Drosophila melanogaster ed, Echinoid, isoform C

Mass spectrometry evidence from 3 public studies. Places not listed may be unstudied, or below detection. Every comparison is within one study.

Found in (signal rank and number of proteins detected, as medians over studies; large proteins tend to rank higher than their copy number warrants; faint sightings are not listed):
head [rank 2400 of 5800 (2 studies, 2100 to 2700)]
prepupa [rank 3200 of 6900 (1 study)]
larva [rank 3200 of 5000 (1 study)]